Title: tcyP (L-cystine transporter TcyP), Escherichia coli

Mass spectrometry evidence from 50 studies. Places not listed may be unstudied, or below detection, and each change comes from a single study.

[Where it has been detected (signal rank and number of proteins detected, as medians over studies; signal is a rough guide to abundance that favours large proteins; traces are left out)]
• cultured cells  rank 620 of 1900 (37 studies, middle half 490 to 920)
• biofilm  rank 880 of 2100 (2 studies, 710 to 1100)
• cultured cells (Escherichia coli with Piromyces finnis)  rank 780 of 1600 (1 study)
• cultured cells (Escherichia coli with Escherichia phage hildybeyeler)  rank 1500 of 2400 (1 study)
• cultured cells (Escherichia coli with Escherichia virus T7)  rank 1900 of 2700 (1 study)

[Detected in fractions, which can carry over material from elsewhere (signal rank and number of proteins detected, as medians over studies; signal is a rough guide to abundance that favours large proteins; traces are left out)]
• cultured cells, insoluble fraction  rank 310 of 2000 (2 studies, 220 to 410)
• cultured cells, membranes  rank 370 of 1600 (2 studies, 160 to 580)
• cultured cells, membrane vesicles, gradient fraction 4  rank 430 of 2000 (1 study)
• cultured cells, membrane vesicles, gradient fraction 3  rank 400 of 1600 (1 study)
• cultured cells, membrane vesicles, gradient fraction 5  rank 460 of 2000 (1 study)
• cultured cells, soluble fraction  rank 530 of 2100 (1 study)
• cultured cells, membrane vesicles, gradient fraction 6  rank 550 of 2000 (1 study)

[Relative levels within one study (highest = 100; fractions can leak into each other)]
• fractions of cultured cells: membrane vesicles, gradient fraction 4 100, membrane vesicles, gradient fraction 3 93, membrane vesicles, gradient fraction 5 85, membrane vesicles, gradient fraction 6 67, down to membrane vesicles 33

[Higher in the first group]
• biofilms of Escherichia coli strain Ec223; TMN vs water control: 2.5x (n=4)
• Escherichia coli MG1655 cells grown in LB; dnaKJ deletion vs wild type: 1.5x (n=2)
• Escherichia coli MG1655 cells grown in LB; dnaKJ and lon deletion vs wild type: 1.6x (n=2)
• Escherichia coli BW25113 cultures; CP4-57 prophage deletion vs wild type, mid-log in LB: 1.9x (n=3)
• Escherichia coli BW25113 cultures; ssrA deletion vs wild type, mid-log in LB: 1.8x (n=3)
• Escherichia coli K-12 cells; editing-deficient IleRS vs wild-type IleRS, both with clpB deletion and valine added: 1.8x (n=4)
• Escherichia coli K-12 cells; editing-deficient IleRS vs wild-type IleRS, both with clpB deletion and norvaline added: 1.9x (n=4)
• Escherichia coli K-12 cells; valine added vs no addition, editing-deficient IleRS with clpB deletion: 1.6x (n=4)
• Escherichia coli K-12 cells; norvaline added vs no addition, editing-deficient IleRS with clpB deletion: 2.1x (n=4)
• Escherichia coli K-12 cells; norvaline added vs no addition, editing-deficient IleRS: 1.8x (n=4)
• Escherichia coli W3110 Δrha cells carrying a rhamnose-inducible expression vector, grown in LB; periplasmic hGH production (DsbA signal peptide) vs empty vector: quantified only in DsbA-hGH (n=3)
• Escherichia coli W3110 Δrha cells carrying a rhamnose-inducible expression vector, grown in LB; periplasmic hGH production (Hbp signal peptide) vs empty vector: quantified only in Hbp-hGH (n=3)
• Escherichia coli K-12 cells growing in LB; 90 min outgrowth vs stationary phase (0 min): 2.2x (n=2)
• Escherichia coli K-12 MG1655 cells grown in Gutnick minimal medium and nitrogen-starved for 24 h; hfq deletion vs wild type: 1.6x (n=3)
• Escherichia coli ATCC 25922 grown to early stationary phase in Mueller-Hinton broth; nitroxoline-resistant mutant M1 vs wild type: 1.7x (n=4)
• Escherichia coli ATCC 25922 grown to early stationary phase in Mueller-Hinton broth; nitroxoline-resistant mutant M10 vs wild type: 1.6x (n=4)
• Escherichia coli cells grown in M9 minimal medium; glucose plus casamino acids vs glucose only, strain LY177: 1.6x (n=3)

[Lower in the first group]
• Escherichia coli BW25113 total proteome; combined ettA, uup, yheS and ybiT deletion vs wild type: 1.5x (n=2)
• uropathogenic Escherichia coli CFT073 cells grown in MOPS glucose minimal medium; fur deletion vs wild type, anaerobic growth: 3.6x (n=3)
• uropathogenic Escherichia coli CFT073 cells grown in MOPS glucose minimal medium; fur ryhB double deletion vs wild type, anaerobic growth: 4.9x (n=3)
• uropathogenic Escherichia coli CFT073 cells grown in MOPS glucose minimal medium; fur ryhB double deletion vs wild type, aerobic growth: 3.3x (n=3)
• Escherichia coli K-12 DH5α cells grown in M9LB medium; early stationary phase vs exponential phase: 1.4x (n=3)
• Escherichia coli K-12 MG1655 cultures; 5x rnpA49 amplification vs rnpA49 parent, both at 30 C: 1.6x (n=2)
• Escherichia coli K-12 MG1655 cultures; 5x rnpA49 amplification vs rnpA49 parent, both at 40 C: 1.7x (n=2)
• Escherichia coli BW25113 cells grown in M9 minimal medium; glucose plus casamino acids vs glucose only, argR deletion: 2.3x (n=3)
• Escherichia coli cells grown in M9 minimal medium; strain LY177 vs strain BW25113, both in glucose: 3.1x (n=3)

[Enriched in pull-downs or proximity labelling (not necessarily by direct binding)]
• anti-FLAG pull-downs of peptidisc-reconstituted membrane proteome from Escherichia coli K-12 cells; PpiD-SPA pull-down vs control pull-down: 10x (n=6)

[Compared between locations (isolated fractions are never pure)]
• Escherichia coli K-12 MG1655 cells grown in LB to early stationary phase; Tris/Triton X-100-soluble fraction vs Tris-soluble fraction: quantified only in Triton-soluble (n=3)